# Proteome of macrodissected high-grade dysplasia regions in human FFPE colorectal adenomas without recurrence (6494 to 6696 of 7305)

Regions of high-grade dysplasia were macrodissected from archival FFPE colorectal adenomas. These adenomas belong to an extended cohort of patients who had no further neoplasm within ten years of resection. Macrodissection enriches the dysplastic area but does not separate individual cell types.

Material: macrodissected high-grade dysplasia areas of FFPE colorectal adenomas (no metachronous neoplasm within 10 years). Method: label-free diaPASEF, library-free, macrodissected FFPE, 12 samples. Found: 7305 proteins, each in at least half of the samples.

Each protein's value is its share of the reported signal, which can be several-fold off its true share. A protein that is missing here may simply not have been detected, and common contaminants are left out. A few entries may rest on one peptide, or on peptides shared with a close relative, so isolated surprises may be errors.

- SI, Sucrase-isomaltase, intestinal — 11 ppm, found in 8 of 12
- LRRC15, Leucine-rich repeat-containing protein 15 — 11 ppm, found in 10 of 12
- MCUB, Calcium uniporter regulatory subunit MCUb, mitochondrial — 11 ppm, found in 9 of 12
- RBBP6, E3 ubiquitin-protein ligase RBBP6 — 11 ppm
- DCAF11, DDB1- and CUL4-associated factor 11 — 11 ppm, found in 11 of 12
- ATG13, Autophagy-related protein 13 — 11 ppm
- GATM, Glycine amidinotransferase, mitochondrial — 11 ppm, found in 11 of 12
- CLN3, Battenin — 11 ppm, found in 9 of 12
- USP34, Ubiquitin carboxyl-terminal hydrolase 34 — 11 ppm
- PSMG4, Proteasome assembly chaperone 4 — 11 ppm
- ZBTB21, Zinc finger and BTB domain-containing protein 21 — 11 ppm
- TCF12, Transcription factor 12 — 11 ppm
- TRIAP1, TP53-regulated inhibitor of apoptosis 1 — 11 ppm
- KHDC4, KH homology domain-containing protein 4 — 11 ppm, found in 11 of 12
- TENT4B, Terminal nucleotidyltransferase 4B — 11 ppm
- UGT2B7, UDP-glucuronosyltransferase 2B7 — 11 ppm, found in 10 of 12
- PCID2, PCI domain-containing protein 2 — 11 ppm
- EHD3, EH domain-containing protein 3 — 11 ppm, found in 11 of 12
- CDHR5, Cadherin-related family member 5 — 11 ppm
- ATF2, Cyclic AMP-dependent transcription factor ATF-2 — 11 ppm
- PTPN3, Tyrosine-protein phosphatase non-receptor type 3 — 11 ppm, found in 11 of 12
- CLDN2, Claudin-2 — 11 ppm, found in 10 of 12
- TXNDC9, Thioredoxin domain-containing protein 9 — 11 ppm
- APOC2, Apolipoprotein C-II — 11 ppm, found in 10 of 12
- PRKAR2B, cAMP-dependent protein kinase type II-beta regulatory subunit — 11 ppm, found in 11 of 12
- JUN, Transcription factor Jun — 11 ppm
- PIK3AP1, Phosphoinositide 3-kinase adapter protein 1 — 11 ppm, found in 10 of 12
- YIF1B, Protein YIF1B — 11 ppm, found in 11 of 12
- CASC3, Protein CASC3 — 11 ppm, found in 6 of 12
- TRIM36, E3 ubiquitin-protein ligase TRIM36 — 11 ppm, found in 8 of 12
- TRPT1, tRNA 2'-phosphotransferase 1 — 11 ppm
- TGFBR1, TGF-beta receptor type-1 — 11 ppm
- MTMR3, Phosphatidylinositol-3,5-bisphosphate 3-phosphatase MTMR3 — 11 ppm, found in 11 of 12
- CETN2/CETN1, Centrin-2 — 11 ppm
- TAF10, Transcription initiation factor TFIID subunit 10 — 11 ppm
- EPHA1, Ephrin type-A receptor 1 — 11 ppm, found in 10 of 12
- NR2C2AP, Nuclear receptor 2C2-associated protein — 11 ppm, found in 10 of 12
- FAM83D, Protein FAM83D — 11 ppm, found in 9 of 12
- ERCC4, DNA repair endonuclease XPF — 11 ppm, found in 11 of 12
- OMA1, Metalloendopeptidase OMA1, mitochondrial — 11 ppm
- MAFG, Transcription factor MafG — 11 ppm, found in 9 of 12
- DTWD2, tRNA-uridine aminocarboxypropyltransferase 2 — 11 ppm
- ABI3BP, Target of Nesh-SH3 — 11 ppm, found in 7 of 12
- IAH1, Isoamyl acetate-hydrolyzing esterase 1 homolog — 10 ppm
- BTK, Tyrosine-protein kinase BTK — 10 ppm, found in 10 of 12
- NKTR, NK-tumor recognition protein — 10 ppm
- SLC35E2B, Solute carrier family 35 member E2B — 10 ppm, found in 10 of 12
- PGS1, CDP-diacylglycerol--glycerol-3-phosphate 3-phosphatidyltransferase, mitochondrial — 10 ppm, found in 8 of 12
- RAPGEF6, Rap guanine nucleotide exchange factor 6 — 10 ppm, found in 6 of 12
- NFATC3, Nuclear factor of activated T-cells, cytoplasmic 3 — 10 ppm
- PTOV1, Prostate tumor-overexpressed gene 1 protein — 10 ppm, found in 11 of 12
- DCHS1, Protocadherin-16 — 10 ppm, found in 8 of 12
- LSAMP, Limbic system-associated membrane protein — 10 ppm, found in 11 of 12
- FBXL15, F-box/LRR-repeat protein 15 — 10 ppm, found in 10 of 12
- PPM1L, Protein phosphatase 1L — 10 ppm, found in 9 of 12
- BCKDHB, 2-oxoisovalerate dehydrogenase subunit beta, mitochondrial — 10 ppm
- TRANK1, TPR and ankyrin repeat-containing protein 1 — 10 ppm, found in 11 of 12
- KIAA0513, Uncharacterized protein KIAA0513 — 10 ppm, found in 11 of 12
- KMT2B, Histone-lysine N-methyltransferase 2B — 10 ppm
- MFSD8, Major facilitator superfamily domain-containing protein 8 — 10 ppm, found in 9 of 12
- SLCO4A1, Solute carrier organic anion transporter family member 4A1 — 10 ppm, found in 8 of 12
- HACE1, E3 ubiquitin-protein ligase HACE1 — 10 ppm
- NAPEPLD, N-acyl-phosphatidylethanolamine-hydrolyzing phospholipase D — 10 ppm, found in 10 of 12
- ITGA2B, Integrin alpha-IIb — 10 ppm, found in 8 of 12
- ITGAL, Integrin alpha-L — 10 ppm, found in 11 of 12
- TIMP3, Metalloproteinase inhibitor 3 — 10 ppm, found in 8 of 12
- HSP90AB4P, Putative heat shock protein HSP 90-beta 4 — 10 ppm, found in 11 of 12
- ZER1, Protein zer-1 homolog — 10 ppm
- AAGAB, Alpha- and gamma-adaptin-binding protein p34 — 10 ppm
- ATL1, Atlastin-1 — 10 ppm
- DCTN6, Dynactin subunit 6 — 10 ppm
- FBXL6, F-box/LRR-repeat protein 6 — 10 ppm, found in 11 of 12
- APIP, Methylthioribulose-1-phosphate dehydratase — 10 ppm
- PGR, Progesterone receptor — 10 ppm
- AFF1, AF4/FMR2 family member 1 — 10 ppm, found in 11 of 12
- DAP, Death-associated protein 1 — 10 ppm
- THEM4, Acyl-coenzyme A thioesterase THEM4 — 10 ppm, found in 11 of 12
- IGHV3-38, Probable non-functional immunoglobulin heavy variable 3-38 — 10 ppm, found in 6 of 12
- SHROOM2, Protein Shroom2 — 10 ppm, found in 9 of 12
- POLB, DNA polymerase beta — 10 ppm
- ZBTB8OS, Protein archease — 10 ppm
- SNX13, Sorting nexin-13 — 10 ppm, found in 11 of 12
- RABL2A/RABL2B, Rab-like protein 2A — 10 ppm, found in 11 of 12
- MCFD2, Multiple coagulation factor deficiency protein 2 — 10 ppm, found in 8 of 12
- SNX16, Sorting nexin-16 — 10 ppm, found in 9 of 12
- NDFIP2, NEDD4 family-interacting protein 2 — 10 ppm
- MTERF3, Transcription termination factor 3, mitochondrial — 10 ppm
- PBX2, Pre-B-cell leukemia transcription factor 2 — 10 ppm
- NAIP, Baculoviral IAP repeat-containing protein 1 — 10 ppm, found in 9 of 12
- METAP1D, Methionine aminopeptidase 1D, mitochondrial — 10 ppm
- GHRHR, Growth hormone-releasing hormone receptor — 10 ppm
- MAP3K4, Mitogen-activated protein kinase kinase kinase 4 — 10 ppm
- RPS15, Small ribosomal subunit protein uS19 — 10 ppm
- GRB10, Growth factor receptor-bound protein 10 — 10 ppm, found in 9 of 12
- MED14, Mediator of RNA polymerase II transcription subunit 14 — 10 ppm
- RNASEL, 2-5A-dependent ribonuclease — 10 ppm
- RAP1GAP, Rap1 GTPase-activating protein 1 — 10 ppm, found in 9 of 12
- CEP250, Centrosome-associated protein CEP250 — 10 ppm, found in 7 of 12
- CAAP1, Caspase activity and apoptosis inhibitor 1 — 10 ppm
- IGKV6D-21/IGKV6D-41, Immunoglobulin kappa variable 6D-21 — 10 ppm, found in 8 of 12
- EEF1AKMT2, EEF1A lysine methyltransferase 2 — 10 ppm, found in 11 of 12
- C2orf69, Mitochondrial protein C2orf69 — 10 ppm, found in 8 of 12
- STARD13, StAR-related lipid transfer protein 13 — 10 ppm, found in 11 of 12
- GAS6, Growth arrest-specific protein 6 — 10 ppm, found in 11 of 12
- EIF4E2, Eukaryotic translation initiation factor 4E type 2 — 10 ppm
- NANP, N-acylneuraminate-9-phosphatase — 10 ppm, found in 11 of 12
- UBE2Q1/UBE2Q2, Ubiquitin-conjugating enzyme E2 Q1 — 10 ppm, found in 11 of 12
- FAM169A, Soluble lamin-associated protein of 75 kDa — 9.9 ppm, found in 11 of 12
- INPP5F, Phosphatidylinositide phosphatase SAC2 — 9.9 ppm, found in 10 of 12
- BLTP1, Bridge-like lipid transfer protein family member 1 — 9.9 ppm
- CCDC174, Coiled-coil domain-containing protein 174 — 9.9 ppm
- MRC1, Macrophage mannose receptor 1 — 9.9 ppm, found in 11 of 12
- SIGMAR1, Sigma non-opioid intracellular receptor 1 — 9.9 ppm
- RIN3, Ras and Rab interactor 3 — 9.9 ppm
- PLCB1, 1-phosphatidylinositol 4,5-bisphosphate phosphodiesterase beta-1 — 9.9 ppm
- SRCIN1, SRC kinase signaling inhibitor 1 — 9.9 ppm, found in 9 of 12
- SPARCL1, SPARC-like protein 1 — 9.9 ppm, found in 7 of 12
- MAEA, E3 ubiquitin-protein transferase MAEA — 9.9 ppm
- DPCD, Protein DPCD — 9.9 ppm
- SLC41A3, Solute carrier family 41 member 3 — 9.9 ppm
- AP4M1, AP-4 complex subunit mu-1 — 9.9 ppm, found in 9 of 12
- AP5B1, AP-5 complex subunit beta-1 — 9.9 ppm
- PMS2P11, Putative postmeiotic segregation increased 2-like protein 11 — 9.9 ppm, found in 11 of 12
- SMAD1, Mothers against decapentaplegic homolog 1 — 9.9 ppm, found in 11 of 12
- ARHGAP40, Rho GTPase-activating protein 40 — 9.9 ppm
- OSBPL7, Oxysterol-binding protein-related protein 7 — 9.8 ppm
- PSTPIP2, Proline-serine-threonine phosphatase-interacting protein 2 — 9.8 ppm, found in 6 of 12
- CDCA5, Sororin — 9.8 ppm, found in 9 of 12
- GFPT2, Glutamine--fructose-6-phosphate aminotransferase [isomerizing] 2 — 9.8 ppm, found in 7 of 12
- F12, Coagulation factor XII — 9.8 ppm, found in 9 of 12
- TMEM260, Protein O-mannosyl-transferase TMEM260 — 9.8 ppm, found in 8 of 12
- TAGLN3, Transgelin-3 — 9.8 ppm
- WRAP53, Telomerase Cajal body protein 1 — 9.7 ppm
- SOWAHD, Ankyrin repeat domain-containing protein SOWAHD — 9.7 ppm
- L3HYPDH, Trans-3-hydroxy-L-proline dehydratase — 9.7 ppm, found in 11 of 12
- PECR, Peroxisomal trans-2-enoyl-CoA reductase — 9.7 ppm, found in 7 of 12
- MPHOSPH9, M-phase phosphoprotein 9 — 9.7 ppm, found in 6 of 12
- ACSS3, Acyl-CoA synthetase short-chain family member 3, mitochondrial — 9.7 ppm
- SEMA3F, Semaphorin-3F — 9.7 ppm, found in 11 of 12
- TMA16, Translation machinery-associated protein 16 — 9.7 ppm
- NPM2, Nucleoplasmin-2 — 9.7 ppm, found in 7 of 12
- DNAJC16, DnaJ homolog subfamily C member 16 — 9.7 ppm, found in 7 of 12
- CDKN2A, Cyclin-dependent kinase inhibitor 2A — 9.7 ppm, found in 10 of 12
- CARD8, Caspase recruitment domain-containing protein 8 — 9.6 ppm, found in 10 of 12
- MED24, Mediator of RNA polymerase II transcription subunit 24 — 9.6 ppm
- ARHGAP31, Rho GTPase-activating protein 31 — 9.6 ppm
- CKAP2, Cytoskeleton-associated protein 2 — 9.6 ppm
- MAGED1, Melanoma-associated antigen D1 — 9.6 ppm
- CACNA2D2, Voltage-dependent calcium channel subunit alpha-2/delta-2 — 9.6 ppm, found in 7 of 12
- CA13, Carbonic anhydrase 13 — 9.6 ppm, found in 7 of 12
- CEP350, Centrosome-associated protein 350 — 9.6 ppm
- PPP1R12B, Protein phosphatase 1 regulatory subunit 12B — 9.5 ppm, found in 9 of 12
- RUNX3, Runt-related transcription factor 3 — 9.5 ppm, found in 7 of 12
- TCP11L1, T-complex protein 11-like protein 1 — 9.5 ppm
- GCNT3, Beta-1,3-galactosyl-O-glycosyl-glycoprotein beta-1,6-N-acetylglucosaminyltransferase 3 — 9.5 ppm, found in 7 of 12
- KIF15, Kinesin-like protein KIF15 — 9.5 ppm
- CLDN1, Claudin-1 — 9.5 ppm, found in 7 of 12
- COIL, Coilin — 9.5 ppm
- HERPUD1, Homocysteine-responsive endoplasmic reticulum-resident ubiquitin-like domain member 1 protein — 9.4 ppm
- FAM221A, Protein FAM221A — 9.4 ppm, found in 11 of 12
- NFRKB, Nuclear factor related to kappa-B-binding protein — 9.4 ppm
- OCC1, Overexpressed in colon carcinoma 1 protein — 9.4 ppm, found in 10 of 12
- PLA2G15, Lysosomal phospholipase A and acyltransferase — 9.4 ppm
- ANKRD27, Ankyrin repeat domain-containing protein 27 — 9.4 ppm
- RASSF6, Ras association domain-containing protein 6 — 9.3 ppm, found in 11 of 12
- TNK1, Non-receptor tyrosine-protein kinase TNK1 — 9.3 ppm
- MPHOSPH6, M-phase phosphoprotein 6 — 9.3 ppm, found in 9 of 12
- ABCD4, Lysosomal cobalamin transporter ABCD4 — 9.3 ppm, found in 8 of 12
- VMA22, Vacuolar ATPase assembly protein VMA22 — 9.3 ppm, found in 10 of 12
- TFCP2L1, Transcription factor CP2-like protein 1 — 9.3 ppm
- OSGEPL1, tRNA N6-adenosine threonylcarbamoyltransferase, mitochondrial — 9.3 ppm, found in 9 of 12
- SDHAF2, Succinate dehydrogenase assembly factor 2, mitochondrial — 9.3 ppm
- HMCES, Abasic site processing protein HMCES — 9.3 ppm
- SHANK2, SH3 and multiple ankyrin repeat domains protein 2 — 9.2 ppm
- ABCB6, ATP-binding cassette sub-family B member 6 — 9.2 ppm, found in 11 of 12
- MYRIP, Rab effector MyRIP — 9.2 ppm, found in 7 of 12
- DYNLT1, Dynein light chain Tctex-type 1 — 9.2 ppm
- RSBN1, Lysine-specific demethylase 9 — 9.2 ppm, found in 11 of 12
- NRK, Nik-related protein kinase — 9.2 ppm, found in 10 of 12
- OTUD7B, OTU domain-containing protein 7B — 9.2 ppm, found in 10 of 12
- SPRY4, Protein sprouty homolog 4 — 9.2 ppm, found in 7 of 12
- TRMT11, tRNA (guanine(10)-N(2))-methyltransferase TRMT11 — 9.2 ppm, found in 11 of 12
- BOD1, Biorientation of chromosomes in cell division protein 1 — 9.2 ppm
- EOLA1/EOLA2, Protein EOLA1 — 9.2 ppm, found in 11 of 12
- CCRL2, C-C chemokine receptor-like 2 — 9.2 ppm
- ATF7, Cyclic AMP-dependent transcription factor ATF-7 — 9.1 ppm, found in 10 of 12
- UVRAG, UV radiation resistance-associated gene protein — 9.1 ppm
- PPDPF, Pancreatic progenitor cell differentiation and proliferation factor — 9.1 ppm
- UBFD1, Ubiquitin domain-containing protein UBFD1 — 9.1 ppm, found in 11 of 12
- NFXL1, NF-X1-type zinc finger protein NFXL1 — 9.1 ppm, found in 10 of 12
- MNT, Max-binding protein MNT — 9.1 ppm
- SARDH, Sarcosine dehydrogenase, mitochondrial — 9.1 ppm, found in 6 of 12
- AXIN1, Axin-1 — 9.1 ppm, found in 9 of 12
- TFPT, TCF3 fusion partner — 9.1 ppm
- ZBTB20, Zinc finger and BTB domain-containing protein 20 — 9 ppm
- TMEM54, Transmembrane protein 54 — 9 ppm, found in 6 of 12
- PAN2, PAN2-PAN3 deadenylation complex catalytic subunit PAN2 — 9 ppm
- SMARCAL1, SWI/SNF-related matrix-associated actin-dependent regulator of chromatin subfamily A-like protein 1 — 9 ppm
- VRK2, Serine/threonine-protein kinase VRK2 — 9 ppm, found in 7 of 12
- HGD, Homogentisate 1,2-dioxygenase — 9 ppm, found in 10 of 12
- GNG7, Guanine nucleotide-binding protein G(I)/G(S)/G(O) subunit gamma-7 — 9 ppm, found in 9 of 12
- CAPN6, Calpain-6 — 8.9 ppm, found in 9 of 12
- DDX3Y, ATP-dependent RNA helicase DDX3Y — 8.9 ppm, found in 8 of 12